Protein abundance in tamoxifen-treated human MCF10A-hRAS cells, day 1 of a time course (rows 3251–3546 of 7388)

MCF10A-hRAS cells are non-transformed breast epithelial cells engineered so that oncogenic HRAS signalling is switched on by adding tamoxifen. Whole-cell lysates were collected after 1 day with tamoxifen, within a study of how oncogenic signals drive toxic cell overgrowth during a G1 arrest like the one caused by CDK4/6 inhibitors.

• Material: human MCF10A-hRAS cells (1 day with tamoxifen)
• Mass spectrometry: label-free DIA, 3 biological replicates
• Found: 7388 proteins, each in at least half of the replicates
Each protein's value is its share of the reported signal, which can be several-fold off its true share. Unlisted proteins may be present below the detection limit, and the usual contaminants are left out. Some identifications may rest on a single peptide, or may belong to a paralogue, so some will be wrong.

• MIOS, GATOR2 complex protein MIOS [Q9NXC5]	17 ppm
• BPTF, Nucleosome-remodeling factor subunit BPTF [Q12830]	17 ppm
• PMEPA1, Protein TMEPAI [Q969W9]	17 ppm
• VPS37B, Vacuolar protein sorting-associated protein 37B [Q9H9H4]	17 ppm
• WDR74, WD repeat-containing protein 74 [Q6RFH5]	17 ppm
• TMF1, TATA element modulatory factor [P82094]	17 ppm
• MTPAP, Poly(A) RNA polymerase, mitochondrial [Q9NVV4]	17 ppm
• QPCTL, Glutaminyl-peptide cyclotransferase-like protein [Q9NXS2]	17 ppm
• NBAS, NBAS subunit of NRZ tethering complex [A2RRP1]	17 ppm
• SUGP1, SURP and G-patch domain-containing protein 1 [Q8IWZ8]	17 ppm
• ELOA, Elongin-A [A0A024RAC6]	17 ppm
• NUBP1, Cytosolic Fe-S cluster assembly factor NUBP1 [P53384]	17 ppm
• MGLL, Monoglyceride lipase [Q99685]	17 ppm
• ABCB7, Iron-sulfur clusters transporter ABCB7, mitochondrial [O75027]	17 ppm
• LAMB1, Laminin subunit beta-1 [P07942]	17 ppm
• EOGT, EGF domain-specific O-linked N-acetylglucosamine transferase [Q5NDL2]	17 ppm
• HCCS, Holocytochrome c-type synthase [P53701]	17 ppm
• SLC25A32, Solute carrier family 25 member 32 [Q9H2D1]	17 ppm
• PARD3, Partitioning defective 3 homolog [Q8TEW0]	17 ppm
• DOCK1, Dedicator of cytokinesis protein 1 [Q14185]	17 ppm
• ACOT11, Acyl-coenzyme A thioesterase 11 [Q8WXI4]	17 ppm
• NDUFS4, NADH dehydrogenase [ubiquinone] iron-sulfur protein 4, mitochondrial [O43181]	17 ppm
• CCNK, Cyclin-K [O75909]	17 ppm
• STARD13, StAR-related lipid transfer protein 13 [Q9Y3M8]	17 ppm
• SULT1A1, Sulfotransferase 1A1 [P50225]	17 ppm
• VPS33A, Vacuolar protein sorting-associated protein 33A [Q96AX1]	17 ppm
• ZC3H4, Zinc finger CCCH domain-containing protein 4 [Q9UPT8]	17 ppm
• NUCB2, Nucleobindin-2 [P80303]	17 ppm
• GTF3C3, General transcription factor 3C polypeptide 3 [Q9Y5Q9]	17 ppm
• SELENOK, Selenoprotein K [Q9Y6D0]	17 ppm
• CCZ1B/CCZ1, Vacuolar fusion protein CCZ1 homolog B [P86790]	17 ppm
• DDX28, Probable ATP-dependent RNA helicase DDX28 [Q9NUL7]	17 ppm
• ADAM10, Disintegrin and metalloproteinase domain-containing protein 10 [O14672]	17 ppm
• ATRX, Transcriptional regulator ATRX [P46100]	17 ppm
• ACADS, Short-chain specific acyl-CoA dehydrogenase, mitochondrial [P16219]	17 ppm
• ATP5MJ, ATP synthase F(0) complex subunit j, mitochondrial [P56378]	17 ppm
• VPS53, Vacuolar protein sorting-associated protein 53 homolog [Q5VIR6]	17 ppm
• IRF3, Interferon regulatory factor 3 [Q14653]	17 ppm
• ATL2, Atlastin-2 [Q8NHH9]	17 ppm
• NUP35, Nucleoporin NUP35 [Q8NFH5]	17 ppm
• DR1, Protein Dr1 [Q01658]	17 ppm
• TMEM263, Transmembrane protein 263 [Q8WUH6]	17 ppm
• UEVLD, Ubiquitin-conjugating enzyme E2 variant 3 [Q8IX04]	17 ppm
• MRPS24, Small ribosomal subunit protein uS3m [Q96EL2]	17 ppm
• EXD2, Exonuclease 3'-5' domain-containing protein 2 [Q9NVH0]	17 ppm
• PDK1, [Pyruvate dehydrogenase (acetyl-transferring)] kinase isozyme 1, mitochondrial [Q15118]	17 ppm
• VPS11, Vacuolar protein sorting-associated protein 11 homolog [A0A087WXL6]	17 ppm
• ALG9, Alpha-1,2-mannosyltransferase ALG9 [Q9H6U8]	17 ppm
• CDK7, Cyclin-dependent kinase 7 [P50613]	17 ppm
• MED13L, Mediator of RNA polymerase II transcription subunit 13-like [Q71F56]	17 ppm
• IPO8, Importin-8 [O15397]	17 ppm
• SLC35E1, Solute carrier family 35 member E1 [Q96K37]	16 ppm
• SPECC1L, Cytospin-A [Q69YQ0]	16 ppm
• KIF11, Kinesin-like protein KIF11 [P52732]	16 ppm
• SEH1L, Nucleoporin SEH1 [Q96EE3]	16 ppm
• POLR3B, DNA-directed RNA polymerase III subunit RPC2 [Q9NW08]	16 ppm
• HTATSF1, 17S U2 SnRNP complex component HTATSF1 [O43719]	16 ppm
• ALDH1L2, Mitochondrial 10-formyltetrahydrofolate dehydrogenase [Q3SY69]	16 ppm
• TOR1AIP2, Torsin-1A-interacting protein 2 [Q8NFQ8]	16 ppm
• GOLM1, Golgi membrane protein 1 [Q8NBJ4]	16 ppm
• PTPN2, Tyrosine-protein phosphatase non-receptor type 2 [P17706]	16 ppm
• GLRX, Glutaredoxin-1 [P35754]	16 ppm
• EXOC6B, Exocyst complex component 6B [Q9Y2D4]	16 ppm
• EIF4A2, Eukaryotic initiation factor 4A-II [Q14240]	16 ppm
• INTS10, Integrator complex subunit 10 [Q9NVR2]	16 ppm
• MPZL1, Myelin protein zero-like protein 1 [O95297]	16 ppm
• C4A, Complement C4-A [P0C0L4]	16 ppm
• PPP3CB, Serine/threonine-protein phosphatase 2B catalytic subunit beta isoform [P16298]	16 ppm
• VAMP3, Vesicle-associated membrane protein 3 [Q15836]	16 ppm
• TTPAL, Alpha-tocopherol transfer protein-like [Q9BTX7]	16 ppm
• MTIF2, Translation initiation factor IF-2, mitochondrial [P46199]	16 ppm
• ANK3, Ankyrin-3 [Q12955]	16 ppm
• CDK12, Cyclin-dependent kinase 12 [Q9NYV4]	16 ppm
• C8orf33, UPF0488 protein C8orf33 [Q9H7E9]	16 ppm
• APOO, MICOS complex subunit MIC26 [Q9BUR5]	16 ppm
• SLFN5, Schlafen family member 5 [Q08AF3]	16 ppm
• SCAF8, SR-related and CTD-associated factor 8 [Q9UPN6]	16 ppm
• DLGAP4, Disks large-associated protein 4 [Q9Y2H0]	16 ppm
• RBM34, RNA-binding protein 34 [P42696]	16 ppm
• INTS11, Integrator complex subunit 11 [Q5TA45]	16 ppm
• ECI2, Enoyl-CoA delta isomerase 2 [O75521]	16 ppm
• CIRBP, Cold-inducible RNA-binding protein [Q14011]	16 ppm
• STAMBP, STAM-binding protein [O95630]	16 ppm
• KIF1C, Kinesin-like protein KIF1C [O43896]	16 ppm
• AGR2, Anterior gradient protein 2 homolog [O95994]	16 ppm
• CHLSN, Protein cholesin [Q9BRJ6]	16 ppm
• RFC3, Replication factor C subunit 3 [P40938]	16 ppm
• TCAF2, TRPM8 channel-associated factor 2 [A6NFQ2]	16 ppm
• EMC4, ER membrane protein complex subunit 4 [Q5J8M3]	16 ppm
• TRMT5, tRNA (guanine(37)-N(1))-methyltransferase [Q32P41]	16 ppm
• ESF1, ESF1 homolog [Q9H501]	16 ppm
• DCP1A, mRNA-decapping enzyme 1A [Q9NPI6]	16 ppm
• ARHGAP45, Rho GTPase-activating protein 45 [Q92619]	16 ppm
• HECTD3, E3 ubiquitin-protein ligase HECTD3 [Q5T447]	16 ppm
• MED15, Mediator of RNA polymerase II transcription subunit 15 [Q96RN5]	16 ppm
• GMPR2, GMP reductase 2 [Q9P2T1]	16 ppm
• POLE3, DNA polymerase epsilon subunit 3 [Q9NRF9]	16 ppm
• OXSM, 3-oxoacyl-[acyl-carrier-protein] synthase, mitochondrial [Q9NWU1]	16 ppm
• METTL26, Methyltransferase-like 26 [Q96S19]	16 ppm
• ATAD2, ATPase family AAA domain-containing protein 2 [Q6PL18]	16 ppm
• UQCRH, Cytochrome b-c1 complex subunit 6, mitochondrial [P07919]	16 ppm
• TARS2, Threonine--tRNA ligase, mitochondrial [Q9BW92]	16 ppm
• SNTB2, Beta-2-syntrophin [Q13425]	16 ppm
• UBXN7, UBX domain-containing protein 7 [O94888]	16 ppm
• RAB27A, Ras-related protein Rab-27A [P51159]	16 ppm
• CD276, CD276 antigen [Q5ZPR3]	16 ppm
• NECAP2, Adaptin ear-binding coat-associated protein 2 [Q9NVZ3]	16 ppm
• XRN1, 5'-3' exoribonuclease 1 [Q8IZH2]	16 ppm
• COX17, Cytochrome c oxidase copper chaperone [Q14061]	16 ppm
• LAMTOR5, Ragulator complex protein LAMTOR5 [O43504]	16 ppm
• ATP5MK, ATP synthase F(0) complex subunit k, mitochondrial [Q96IX5]	16 ppm
• DESI1, Desumoylating isopeptidase 1 [Q6ICB0]	16 ppm
• TIMMDC1, Complex I assembly factor TIMMDC1, mitochondrial [Q9NPL8]	16 ppm
• NLE1, Notchless protein homolog 1 [Q9NVX2]	16 ppm
• GGCX, Vitamin K-dependent gamma-carboxylase [P38435]	16 ppm
• OSBPL3, Oxysterol-binding protein-related protein 3 [Q9H4L5]	16 ppm
• ZFYVE16, Zinc finger FYVE domain-containing protein 16 [Q7Z3T8]	16 ppm
• IRS2, Insulin receptor substrate 2 [Q9Y4H2]	16 ppm
• KMT2C, Histone-lysine N-methyltransferase 2C [Q8NEZ4]	16 ppm
• SPAG7, Sperm-associated antigen 7 [O75391]	16 ppm
• WDR33, pre-mRNA 3' end processing protein WDR33 [Q9C0J8]	16 ppm
• AKAP1, A-kinase anchor protein 1, mitochondrial [Q92667]	16 ppm
• GK, Glycerol kinase [P32189]	16 ppm
• MRPS21, Small ribosomal subunit protein bS21m [P82921]	16 ppm
• TRAF2, TNF receptor-associated factor 2 [Q12933]	16 ppm
• SRFBP1, Serum response factor-binding protein 1 [Q8NEF9]	16 ppm
• ANAPC7, Anaphase-promoting complex subunit 7 [Q9UJX3]	16 ppm
• SPG7, Mitochondrial inner membrane m-AAA protease component paraplegin [Q9UQ90]	16 ppm
• BLMH, Bleomycin hydrolase [Q13867]	16 ppm
• UFSP2, Ufm1-specific protease 2 [Q9NUQ7]	16 ppm
• GALNT7, N-acetylgalactosaminyltransferase 7 [Q86SF2]	16 ppm
• FHL2, Four and a half LIM domains protein 2 [Q14192]	16 ppm
• TRABD, TraB domain-containing protein [Q9H4I3]	16 ppm
• HTRA1, Serine protease HTRA1 [Q92743]	16 ppm
• INTS4, Integrator complex subunit 4 [Q96HW7]	16 ppm
• DDX31, RNA helicase [F8WAJ0]	16 ppm
• AKAP8, A-kinase anchor protein 8 [O43823]	16 ppm
• SNX8, Sorting nexin-8 [Q9Y5X2]	16 ppm
• TRAPPC5, Trafficking protein particle complex subunit 5 [Q8IUR0]	16 ppm
• RABIF, Guanine nucleotide exchange factor MSS4 [P47224]	16 ppm
• SELENOI, Ethanolaminephosphotransferase 1 [Q9C0D9]	16 ppm
• PPP1R18, Phostensin [Q6NYC8]	16 ppm
• GDF15, Growth/differentiation factor 15 [Q99988]	16 ppm
• GEMIN6, Gem-associated protein 6 [Q8WXD5]	16 ppm
• GALNT6, Polypeptide N-acetylgalactosaminyltransferase 6 [Q8NCL4]	16 ppm
• ZNF326, DBIRD complex subunit ZNF326 [Q5BKZ1]	16 ppm
• CTSL, Procathepsin L [P07711]	16 ppm
• ZNG1A, Zinc-regulated GTPase metalloprotein activator 1A [Q9BRT8]	16 ppm
• STK38, Serine/threonine-protein kinase 38 [Q15208]	16 ppm
• GNL3L, Guanine nucleotide-binding protein-like 3-like protein [Q9NVN8]	16 ppm
• POLR1D, DNA-directed RNA polymerases I and III subunit RPAC2 [P0DPB6]	16 ppm
• PPP1R8, Nuclear inhibitor of protein phosphatase 1 [Q12972]	16 ppm
• GPN1, GPN-loop GTPase 1 [Q9HCN4]	16 ppm
• LAMTOR4, Ragulator complex protein LAMTOR4 [Q0VGL1]	16 ppm
• DMXL1, DmX-like protein 1 [Q9Y485]	16 ppm
• MRPL48, Large ribosomal subunit protein mL48 [Q96GC5]	15 ppm
• CAPN7, Calpain-7 [Q9Y6W3]	15 ppm
• NGDN, Neuroguidin [Q8NEJ9]	15 ppm
• MRPS30, Large ribosomal subunit protein mL65 [Q9NP92]	15 ppm
• TTC19, Tetratricopeptide repeat protein 19, mitochondrial [Q6DKK2]	15 ppm
• CFL2, Cofilin-2 [Q9Y281]	15 ppm
• DHPS, Deoxyhypusine synthase [P49366]	15 ppm
• MCAT, Malonyl-CoA-acyl carrier protein transacylase, mitochondrial [Q8IVS2]	15 ppm
• DAG1, Dystroglycan 1 [Q14118]	15 ppm
• HSP90AA2P, Heat shock protein HSP 90-alpha A2 [Q14568]	15 ppm
• TIMM8B, Mitochondrial import inner membrane translocase subunit Tim8 B [Q9Y5J9]	15 ppm
• PELO, Protein pelota homolog [Q9BRX2]	15 ppm
• SEC14L1, SEC14-like protein 1 [Q92503]	15 ppm
• PPP4R3A, Serine/threonine-protein phosphatase 4 regulatory subunit 3A [Q6IN85]	15 ppm
• MORC2, ATPase MORC2 [Q9Y6X9]	15 ppm
• PLEKHF2, Pleckstrin homology domain-containing family F member 2 [Q9H8W4]	15 ppm
• GALNS, N-acetylgalactosamine-6-sulfatase [P34059]	15 ppm
• CNOT9, CCR4-NOT transcription complex subunit 9 [Q92600]	15 ppm
• TP53RK, EKC/KEOPS complex subunit TP53RK [Q96S44]	15 ppm
• RAB8A, Ras-related protein Rab-8A [P61006]	15 ppm
• SELENOT, Thioredoxin reductase-like selenoprotein T [P62341]	15 ppm
• TMBIM1, Protein lifeguard 3 [Q969X1]	15 ppm
• ASPSCR1, Tether containing UBX domain for GLUT4 [Q9BZE9]	15 ppm
• NDUFB1, NADH dehydrogenase [ubiquinone] 1 beta subcomplex subunit 1 [O75438]	15 ppm
• FMNL2, Formin-like protein 2 [Q96PY5]	15 ppm
• MLYCD, Malonyl-CoA decarboxylase, mitochondrial [O95822]	15 ppm
• STRIP1, Striatin-interacting protein 1 [Q5VSL9]	15 ppm
• SLC25A20, Mitochondrial carnitine/acylcarnitine carrier protein [O43772]	15 ppm
• SMAD2, Mothers against decapentaplegic homolog 2 [Q15796]	15 ppm
• HINT2, Adenosine 5'-monophosphoramidase HINT2 [Q9BX68]	15 ppm
• GNG12, Guanine nucleotide-binding protein G(I)/G(S)/G(O) subunit gamma-12 [Q9UBI6]	15 ppm
• HAX1, HCLS1-associated protein X-1 [O00165]	15 ppm
• CIAO1, Probable cytosolic iron-sulfur protein assembly protein CIAO1 [O76071]	15 ppm
• VIRMA, Protein virilizer homolog [Q69YN4]	15 ppm
• RSL24D1, Probable ribosome biogenesis protein RLP24 [Q9UHA3]	15 ppm
• AARS2, Alanine--tRNA ligase, mitochondrial [Q5JTZ9]	15 ppm
• RAB22A, Ras-related protein Rab-22A [Q9UL26]	15 ppm
• PNISR, Arginine/serine-rich protein PNISR [Q8TF01]	15 ppm
• RRM2B, Ribonucleoside-diphosphate reductase subunit M2 B [Q7LG56]	15 ppm
• OSBP2, Oxysterol-binding protein 2 [Q969R2]	15 ppm
• ZNF595, Zinc finger protein 595 [E9PN20]	15 ppm
• WDR70, WD repeat-containing protein 70 [Q9NW82]	15 ppm
• COA4, Cytochrome c oxidase assembly factor 4 homolog, mitochondrial [Q9NYJ1]	15 ppm
• SMARCE1, SWI/SNF-related matrix-associated actin-dependent regulator of chromatin subfamily E member 1 [Q969G3]	15 ppm
• BCKDK, Branched-chain alpha-ketoacid dehydrogenase kinase [O14874]	15 ppm
• CNOT11, CCR4-NOT transcription complex subunit 11 [Q9UKZ1]	15 ppm
• SIN3A, Paired amphipathic helix protein Sin3a [Q96ST3]	15 ppm
• THUMPD3, tRNA (guanine(6)-N(2))-methyltransferase THUMP3 [Q9BV44]	15 ppm
• CHMP5, Charged multivesicular body protein 5 [Q9NZZ3]	15 ppm
• DRAP1, Dr1-associated corepressor [Q14919]	15 ppm
• ARL6IP4, ADP-ribosylation factor-like protein 6-interacting protein 4 [Q66PJ3]	15 ppm
• THADA, tRNA (32-2'-O)-methyltransferase regulator THADA [Q6YHU6]	15 ppm
• GOSR1, Golgi SNAP receptor complex member 1 [O95249]	15 ppm
• MRM3, rRNA methyltransferase 3, mitochondrial [Q9HC36]	15 ppm
• SAP18, Histone deacetylase complex subunit SAP18 [O00422]	15 ppm
• GPT2, Alanine aminotransferase 2 [Q8TD30]	15 ppm
• TSTD1, Thiosulfate:glutathione sulfurtransferase [Q8NFU3]	15 ppm
• FAM136A, Protein FAM136A [Q96C01]	15 ppm
• PPM1F, Protein phosphatase 1F [P49593]	15 ppm
• CHMP1B, Charged multivesicular body protein 1b [Q7LBR1]	15 ppm
• ACOT8, Acyl-coenzyme A thioesterase 8 [O14734]	15 ppm
• PGS1, CDP-diacylglycerol--glycerol-3-phosphate 3-phosphatidyltransferase, mitochondrial [Q32NB8]	15 ppm
• TRIOBP, TRIO and F-actin-binding protein [Q9H2D6]	15 ppm
• OSBPL11, Oxysterol-binding protein-related protein 11 [Q9BXB4]	15 ppm
• MNAT1, CDK-activating kinase assembly factor MAT1 [P51948]	15 ppm
• EXOSC1, Exosome complex component CSL4 [Q9Y3B2]	15 ppm
• ORC4, Origin recognition complex subunit 4 [O43929]	15 ppm
• AP4B1, AP-4 complex subunit beta-1 [Q9Y6B7]	15 ppm
• CCDC25, Coiled-coil domain-containing protein 25 [Q86WR0]	15 ppm
• TNFRSF10B, Tumor necrosis factor receptor superfamily member 10B [O14763]	15 ppm
• PCID2, PCI domain-containing protein 2 [Q5JVF3]	15 ppm
• CISD1, CDGSH iron-sulfur domain-containing protein 1 [Q9NZ45]	15 ppm
• SYNE2, Nesprin-2 [Q8WXH0]	15 ppm
• PREB, Guanine nucleotide-exchange factor SEC12 [Q9HCU5]	15 ppm
• CGN, Cingulin [Q9P2M7]	15 ppm
• HID1, Protein HID1 [Q8IV36]	15 ppm
• TRIM26, Tripartite motif-containing protein 26 [Q12899]	15 ppm
• GTPBP1, GTP-binding protein 1 [O00178]	14 ppm
• TRIM21, E3 ubiquitin-protein ligase TRIM21 [P19474]	14 ppm
• OPA3, Optic atrophy 3 protein [Q9H6K4]	14 ppm
• RNF181, E3 ubiquitin-protein ligase RNF181 [Q9P0P0]	14 ppm
• GINS3, DNA replication complex GINS protein PSF3 [Q9BRX5]	14 ppm
• XRCC1, DNA repair protein XRCC1 [F5H8D7]	14 ppm
• CCDC9B, Coiled-coil domain-containing protein 9B [Q6ZUT6]	14 ppm
• A0A0B4J2A0, FGGY_N domain-containing protein	14 ppm
• CASP9, Caspase-9 [P55211]	14 ppm
• MAPK9, Mitogen-activated protein kinase 9 [P45984]	14 ppm
• EIPR1, EARP and GARP complex-interacting protein 1 [Q53HC9]	14 ppm
• STX6, Syntaxin-6 [O43752]	14 ppm
• FASTKD1, FAST kinase domain-containing protein 1, mitochondrial [Q53R41]	14 ppm
• ZNRD2, Protein ZNRD2 [O60232]	14 ppm
• NUMBL, Numb-like protein [Q9Y6R0]	14 ppm
• ATP2C1, Calcium-transporting ATPase type 2C member 1 [P98194]	14 ppm
• DYNLT1, Dynein light chain Tctex-type 1 [P63172]	14 ppm
• FARP1, FERM, ARHGEF and pleckstrin domain-containing protein 1 [Q9Y4F1]	14 ppm
• TMA16, Translation machinery-associated protein 16 [Q96EY4]	14 ppm
• RHOB, Rho-related GTP-binding protein RhoB [P62745]	14 ppm
• HNRNPLL, Heterogeneous nuclear ribonucleoprotein L-like [Q8WVV9]	14 ppm
• ANXA8, Annexin A8 [P13928]	14 ppm
• GPC1, Glypican-1 [P35052]	14 ppm
• ARFIP2, Arfaptin-2 [P53365]	14 ppm
• COG7, Conserved oligomeric Golgi complex subunit 7 [P83436]	14 ppm
• SMTN, Smoothelin [P53814]	14 ppm
• EHBP1L1, EH domain-binding protein 1-like protein 1 [Q8N3D4]	14 ppm
• PSIP1, PC4 and SFRS1-interacting protein [O75475]	14 ppm
• PPP1R12C, Protein phosphatase 1 regulatory subunit 12C [K7EL81]	14 ppm
• HOMER3, Homer protein homolog 3 [Q9NSC5]	14 ppm
• NRAS, GTPase NRas [P01111]	14 ppm
• ADAM9, Disintegrin and metalloproteinase domain-containing protein 9 [Q13443]	14 ppm
• ABRAXAS2, BRISC complex subunit Abraxas 2 [Q15018]	14 ppm
• AGTRAP, Type-1 angiotensin II receptor-associated protein [Q6RW13]	14 ppm
• NECTIN2, Nectin-2 [Q92692]	14 ppm
• PI4KB, Phosphatidylinositol 4-kinase beta [Q9UBF8]	14 ppm
• AMFR, E3 ubiquitin-protein ligase AMFR [Q9UKV5]	14 ppm
• PAK1IP1, p21-activated protein kinase-interacting protein 1 [Q9NWT1]	14 ppm
• SCFD2, Sec1 family domain-containing protein 2 [Q8WU76]	14 ppm
• GLRX5, Glutaredoxin-related protein 5, mitochondrial [Q86SX6]	14 ppm
• UBR1, E3 ubiquitin-protein ligase UBR1 [Q8IWV7]	14 ppm
• EIF4EBP1, Eukaryotic translation initiation factor 4E-binding protein 1 [Q13541]	14 ppm
• SAP30BP, SAP30-binding protein [Q9UHR5]	14 ppm
• GPD1L, Glycerol-3-phosphate dehydrogenase 1-like protein [Q8N335]	14 ppm
• PLBD2, Putative phospholipase B-like 2 [Q8NHP8]	14 ppm
• HMGN1, Non-histone chromosomal protein HMG-14 [P05114]	14 ppm
• UBAC2, Ubiquitin-associated domain-containing protein 2 [Q8NBM4]	14 ppm
• DENND10, DENN domain-containing protein 10 [Q8TCE6]	14 ppm
• SELENOF, Selenoprotein F [O60613]	14 ppm
• TBC1D4, TBC1 domain family member 4 [O60343]	14 ppm
• TTI1, TELO2-interacting protein 1 homolog [O43156]	14 ppm
• PKLR, Pyruvate kinase PKLR [P30613]	14 ppm
• MYO9B, Unconventional myosin-IXb [Q13459]	14 ppm
• RAB34, Ras-related protein Rab-34 [Q9BZG1]	14 ppm
• APPL1, DCC-interacting protein 13-alpha [Q9UKG1]	14 ppm
• NCBP3, Nuclear cap-binding protein subunit 3 [Q53F19]	14 ppm
• APIP, Methylthioribulose-1-phosphate dehydratase [Q96GX9]	14 ppm
• AKR1B10, Aldo-keto reductase family 1 member B10 [O60218]	14 ppm
• PFKFB3, 6-phosphofructo-2-kinase/fructose-2,6-bisphosphatase 3 [Q16875]	14 ppm
• DUSP12, Dual specificity protein phosphatase 12 [Q9UNI6]	14 ppm
• NT5DC2, 5'-nucleotidase domain-containing protein 2 [Q9H857]	14 ppm
• H1-3, Histone H1.3 [P16402]	14 ppm
• RPTOR, Regulatory-associated protein of mTOR [Q8N122]	14 ppm
• GCA, Grancalcin [P28676]	14 ppm